## Os02g0123500 (Os02g0123500 protein), Oryza sativa [Q6Z718]

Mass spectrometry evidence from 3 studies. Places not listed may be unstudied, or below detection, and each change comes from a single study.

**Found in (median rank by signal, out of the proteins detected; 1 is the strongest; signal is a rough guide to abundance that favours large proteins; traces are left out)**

  shoot (Oryza sativa with Rhizoctonia solani): no. 410 of 4300 (1 study)
  shoot: no. 420 of 4300 (1 study)
  leaf: no. 960 of 8200 (2 studies, 570 to 1400)

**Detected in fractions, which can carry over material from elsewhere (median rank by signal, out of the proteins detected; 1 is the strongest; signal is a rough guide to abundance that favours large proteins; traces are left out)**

  shoot, extracellular vesicles: no. 1000 of 3900 (1 study)
  shoot, extracellular vesicles (Oryza sativa with Rhizoctonia solani): no. 990 of 3300 (1 study)